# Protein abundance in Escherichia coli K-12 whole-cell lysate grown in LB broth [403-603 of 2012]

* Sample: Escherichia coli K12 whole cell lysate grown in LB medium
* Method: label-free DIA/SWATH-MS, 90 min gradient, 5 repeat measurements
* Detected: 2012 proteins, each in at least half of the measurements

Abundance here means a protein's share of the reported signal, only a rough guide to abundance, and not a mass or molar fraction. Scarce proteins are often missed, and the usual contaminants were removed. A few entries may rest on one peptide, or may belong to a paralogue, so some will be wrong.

Rank	Gene	Description	Abundance (%)	Found in
403	tolB	Tol-Pal system protein TolB	0.035	5/5
404	oppB	Oligopeptide transport system permease protein OppB	0.035	5/5
405	ybjP	Uncharacterized lipoprotein YbjP	0.035	5/5
406	nadE	NH(3)-dependent NAD(+) synthetase	0.035	5/5
407	cyoB	Cytochrome bo(3) ubiquinol oxidase subunit 1	0.035	5/5
408	hisG	ATP phosphoribosyltransferase	0.035	5/5
409	ybeZ	PhoH-like protein	0.035	5/5
410	hdhA	7alpha-hydroxysteroid dehydrogenase	0.035	5/5
411	frmA	S-(hydroxymethyl)glutathione dehydrogenase	0.034	5/5
412	trpA	Tryptophan synthase alpha chain	0.034	5/5
413	mrp	Iron-sulfur cluster carrier protein	0.034	5/5
414	ihfB	Integration host factor subunit beta	0.034	5/5
415	gdhA	NADP-specific glutamate dehydrogenase	0.034	5/5
416	ydfG	NADP-dependent 3-hydroxy acid dehydrogenase YdfG	0.034	5/5
417	tyrS	Tyrosine--tRNA ligase	0.034	5/5
418	rpmE	Large ribosomal subunit protein bL31	0.034	5/5
419	glmM	Phosphoglucosamine mutase	0.034	5/5
420	yeaG	Serine/threonine kinase YeaG	0.034	5/5
421	bamB	Outer membrane protein assembly factor BamB	0.034	5/5
422	purU	Formyltetrahydrofolate deformylase	0.034	5/5
423	ppsA	Phosphoenolpyruvate synthase	0.034	5/5
424	purK	N5-carboxyaminoimidazole ribonucleotide synthase	0.034	5/5
425	codA	Cytosine deaminase	0.033	5/5
426	folX	Dihydroneopterin triphosphate 2'-epimerase	0.033	5/5
427	nuoB	NADH-quinone oxidoreductase subunit B	0.033	5/5
428	rpmJ	Large ribosomal subunit protein bL36A	0.032	5/5
429	clpX	ATP-dependent Clp protease ATP-binding subunit ClpX	0.032	5/5
430	hflC	Modulator of FtsH protease HflC	0.032	5/5
431	fur	Ferric uptake regulation protein	0.032	5/5
432	nfuA	Fe/S biogenesis protein NfuA	0.031	5/5
433	nusB	Transcription antitermination protein NusB	0.031	5/5
434	secA	Protein translocase subunit SecA	0.031	5/5
435	ybiB	Uncharacterized protein YbiB	0.031	5/5
436	leuS	Leucine--tRNA ligase	0.031	5/5
437	greA	Transcription elongation factor GreA	0.03	5/5
438	glpT	Glycerol-3-phosphate transporter	0.03	5/5
439	wzzB	Chain length determinant protein	0.03	5/5
440	minE	Cell division topological specificity factor	0.03	5/5
441	glnS	Glutamine--tRNA ligase	0.03	5/5
442	aroK	Shikimate kinase 1	0.03	5/5
443	yebC	Probable transcriptional regulatory protein YebC	0.03	5/5
444	hslO	33 kDa chaperonin	0.03	5/5
445	proQ	RNA chaperone ProQ	0.03	5/5
446	yfbU	UPF0304 protein YfbU	0.03	5/5
447	ubiK	Ubiquinone biosynthesis accessory factor UbiK	0.03	5/5
448	cyoA	Cytochrome bo(3) ubiquinol oxidase subunit 2	0.03	5/5
449	yeiP	Elongation factor P-like protein	0.03	5/5
450	raiA	Ribosome-associated inhibitor A	0.03	5/5
451	nrdB	Ribonucleoside-diphosphate reductase 1 subunit beta	0.03	5/5
452	pfkB	ATP-dependent 6-phosphofructokinase isozyme 2	0.029	5/5
453	cysP	Thiosulfate-binding protein	0.029	5/5
454	rhlB	ATP-dependent RNA helicase RhlB	0.029	5/5
455	dppA	Dipeptide-binding protein	0.029	5/5
456	iscR	HTH-type transcriptional regulator IscR	0.029	5/5
457	mppA	Periplasmic murein peptide-binding protein MppA	0.029	5/5
458	mpl	UDP-N-acetylmuramate--L-alanyl-gamma-D-glutamyl-meso-2,6-diaminoheptandioate ligase	0.029	5/5
459	fumC	Fumarate hydratase class II	0.029	5/5
460	talA	Transaldolase A	0.029	5/5
461	gabD	Succinate-semialdehyde dehydrogenase [NADP(+)] GabD	0.029	5/5
462	narL	Nitrate/nitrite response regulator protein NarL	0.029	5/5
463	msrA	Peptide methionine sulfoxide reductase MsrA	0.029	5/5
464	ydhF	Oxidoreductase YdhF	0.029	5/5
465	degQ	Periplasmic pH-dependent serine endoprotease DegQ	0.028	5/5
466	phoU	Phosphate-specific transport system accessory protein PhoU	0.028	5/5
467	ghrA	Glyoxylate/hydroxypyruvate reductase A	0.028	5/5
468	ydhL	Uncharacterized protein YdhL	0.028	5/5
469	argS	Arginine--tRNA ligase	0.028	5/5
470	yhbY	RNA-binding protein YhbY	0.028	5/5
471	hisC	Histidinol-phosphate aminotransferase	0.028	5/5
472	yibT	Uncharacterized protein YibT	0.028	5/5
473	ompT	Protease 7	0.028	5/5
474	clpA	ATP-dependent Clp protease ATP-binding subunit ClpA	0.028	5/5
475	hflK	Modulator of FtsH protease HflK	0.028	5/5
476	glgA	Glycogen synthase	0.028	5/5
477	infA	Translation initiation factor IF-1	0.028	5/5
478	ompC	Outer membrane porin C	0.028	5/5
479	dacA	D-alanyl-D-alanine carboxypeptidase DacA	0.028	5/5
480	glpA	Anaerobic glycerol-3-phosphate dehydrogenase subunit A	0.027	5/5
481	secD	Protein translocase subunit SecD	0.027	5/5
482	agp	Glucose-1-phosphatase	0.027	5/5
483	tyrB	Aromatic-amino-acid aminotransferase	0.026	5/5
484	ahr	Aldehyde reductase Ahr	0.026	5/5
485	hldE	Bifunctional protein HldE	0.026	5/5
486	fimC	Chaperone protein FimC	0.026	5/5
487	yibN	Uncharacterized protein YibN	0.026	5/5
488	tktB	Transketolase 2	0.026	5/5
489	dacC	D-alanyl-D-alanine carboxypeptidase DacC	0.026	5/5
490	ecpC	Probable outer membrane usher protein EcpC	0.026	5/5
491	ydcY	Uncharacterized protein YdcY	0.026	5/5
492	glnB	Nitrogen regulatory protein P-II 1	0.025	5/5
493	pepP	Xaa-Pro aminopeptidase	0.025	5/5
494	carA	Carbamoyl phosphate synthase small chain	0.025	5/5
495	nuoM	NADH-quinone oxidoreductase subunit M	0.025	5/5
496	rfbB	dTDP-glucose 4,6-dehydratase 1	0.025	5/5
497	ybiS	Probable L,D-transpeptidase YbiS	0.025	5/5
498	nuoI	NADH-quinone oxidoreductase subunit I	0.025	5/5
499	glpE	Thiosulfate sulfurtransferase GlpE	0.025	5/5
500	glpB	Anaerobic glycerol-3-phosphate dehydrogenase subunit B	0.025	5/5
501	ghxP	Guanine/hypoxanthine permease GhxP	0.025	5/5
502	cysS	Cysteine--tRNA ligase	0.025	5/5
503	pepA	Cytosol aminopeptidase	0.025	5/5
504	asnA	Aspartate--ammonia ligase	0.025	5/5
505	sodA	Superoxide dismutase [Mn]	0.024	5/5
506	ssb	Single-stranded DNA-binding protein	0.024	5/5
507	metQ	D-methionine-binding lipoprotein MetQ	0.024	5/5
508	fre	NAD(P)H-flavin reductase	0.024	5/5
509	surA	Chaperone SurA	0.024	5/5
510	yahJ	Uncharacterized protein YahJ	0.024	5/5
511	yeeZ	Protein YeeZ	0.024	5/5
512	yhiI	Uncharacterized protein YhiI	0.024	5/5
513	manA	Mannose-6-phosphate isomerase	0.024	5/5
514	mioC	Protein MioC	0.024	5/5
515	ydgA	Protein YdgA	0.024	5/5
516	astC	Succinylornithine transaminase	0.023	5/5
517	malI	Maltose regulon regulatory protein MalI	0.023	4/5
518	rbfA	30S ribosome-binding factor	0.023	5/5
519	fdhE	Protein FdhE	0.022	5/5
520	yahK	Aldehyde reductase YahK	0.022	5/5
521	aroH	Phospho-2-dehydro-3-deoxyheptonate aldolase, Trp-sensitive	0.022	5/5
522	trpC	Tryptophan biosynthesis protein TrpCF	0.022	5/5
523	engB	Probable GTP-binding protein EngB	0.022	5/5
524	aroG	Phospho-2-dehydro-3-deoxyheptonate aldolase, Phe-sensitive	0.022	5/5
525	treB	PTS system trehalose-specific EIIBC component	0.022	5/5
526	speB	Agmatinase	0.022	5/5
527	ltaE	Low specificity L-threonine aldolase	0.022	5/5
528	bolA	DNA-binding transcriptional regulator BolA	0.022	5/5
529	yihI	Der GTPase-activating protein YihI	0.022	5/5
530	miaB	tRNA-2-methylthio-N(6)-dimethylallyladenosine synthase	0.022	5/5
531	dolP	Outer membrane lipoprotein DolP	0.022	5/5
532	mlaA	Intermembrane phospholipid transport system lipoprotein MlaA	0.022	5/5
533	rraB	Regulator of ribonuclease activity B	0.021	5/5
534	ygiW	Protein YgiW	0.021	5/5
535	uspD	Universal stress protein D	0.021	5/5
536	cstA	Peptide transporter CstA	0.021	5/5
537	nagE	PTS system N-acetylglucosamine-specific EIICBA component	0.021	5/5
538	galM	Aldose 1-epimerase	0.021	5/5
539	yidC	Membrane protein insertase YidC	0.021	5/5
540	ffh	Signal recognition particle protein	0.021	5/5
541	yceH	UPF0502 protein YceH	0.021	5/5
542	srmB	ATP-dependent RNA helicase SrmB	0.021	5/5
543	ygiM	Uncharacterized protein YgiM	0.021	5/5
544	glmU	Bifunctional protein GlmU	0.02	5/5
545	dcrB	Inner membrane lipoprotein DcrB	0.02	5/5
546	ppnP	Pyrimidine/purine nucleoside phosphorylase	0.02	5/5
547	glsA1	Glutaminase 1	0.02	5/5
548	yihX	Alpha-D-glucose 1-phosphate phosphatase YihX	0.02	5/5
549	pmbA	Metalloprotease PmbA	0.02	5/5
550	thrC	Threonine synthase	0.02	5/5
551	gpmI	2,3-bisphosphoglycerate-independent phosphoglycerate mutase	0.019	5/5
552	lldD	L-lactate dehydrogenase	0.019	5/5
553	ispG	4-hydroxy-3-methylbut-2-en-1-yl diphosphate synthase (flavodoxin)	0.019	5/5
554	hxpB	Hexitol phosphatase B	0.019	5/5
555	prc	Tail-specific protease	0.019	5/5
556	eco	Ecotin	0.019	5/5
557	ygiN	Probable quinol monooxygenase YgiN	0.019	5/5
558	hisD	Histidinol dehydrogenase	0.019	5/5
559	cysQ	3'(2'),5'-bisphosphate nucleotidase CysQ	0.019	5/5
560	yjdM	Protein YjdM	0.019	5/5
561	mug	G/U mismatch-specific DNA glycosylase	0.019	5/5
562	dnaJ	Chaperone protein DnaJ	0.019	5/5
563	cbpA	Curved DNA-binding protein	0.018	5/5
564	pepT	Peptidase T	0.018	5/5
565	dkgA	Methylglyoxal reductase DkgA	0.018	5/5
566	pyrD	Dihydroorotate dehydrogenase (quinone)	0.018	5/5
567	hpt	Hypoxanthine phosphoribosyltransferase	0.018	5/5
568	yhbS	Uncharacterized N-acetyltransferase YhbS	0.018	5/5
569	rnb	Exoribonuclease 2	0.018	5/5
570	gltD	Glutamate synthase [NADPH] small chain	0.018	5/5
571	gor	Glutathione reductase	0.018	5/5
572	nuoA	NADH-quinone oxidoreductase subunit A	0.018	5/5
573	yfiF	Uncharacterized tRNA/rRNA methyltransferase YfiF	0.018	5/5
574	hemX	Protein HemX	0.018	5/5
575	glnQ	Glutamine transport ATP-binding protein GlnQ	0.018	5/5
576	ansB	L-asparaginase 2	0.018	5/5
577	ldhA	D-lactate dehydrogenase	0.018	5/5
578	yecA	Uncharacterized protein YecA	0.017	5/5
579	usg	USG-1 protein	0.017	5/5
580	rdgC	Recombination-associated protein RdgC	0.017	5/5
581	cysB	HTH-type transcriptional regulator CysB	0.017	5/5
582	ycfP	UPF0227 protein YcfP	0.017	5/5
583	gltB	Glutamate synthase [NADPH] large chain	0.017	5/5
584	pdxB	Erythronate-4-phosphate dehydrogenase	0.017	5/5
585	malP	Maltodextrin phosphorylase	0.017	5/5
586	dld	Quinone-dependent D-lactate dehydrogenase	0.017	5/5
587	cysJ	Sulfite reductase [NADPH] flavoprotein alpha-component	0.017	5/5
588	yebV	Uncharacterized protein YebV	0.017	5/5
589	cpoB	Cell division coordinator CpoB	0.017	5/5
590	amn	AMP nucleosidase	0.017	5/5
591	dcd	dCTP deaminase	0.017	5/5
592	ppiC	Peptidyl-prolyl cis-trans isomerase C	0.017	5/5
593	trpE	Anthranilate synthase component 1	0.017	5/5
594	rdgB	dITP/XTP pyrophosphatase	0.017	5/5
595	ydiJ	D-2-hydroxyglutarate dehydrogenase	0.016	5/5
596	mglA	Galactose/methyl galactoside import ATP-binding protein MglA	0.016	5/5
597	pntB	NAD(P) transhydrogenase subunit beta	0.016	5/5
598	suhB	Nus factor SuhB	0.016	5/5
599	atpB	ATP synthase subunit a	0.016	5/5
600	dut	Deoxyuridine 5'-triphosphate nucleotidohydrolase	0.016	5/5
601	sdaA	L-serine dehydratase 1	0.016	5/5
602	tabA	Toxin-antitoxin biofilm protein TabA	0.016	5/5
603	metJ	Met repressor	0.016	5/5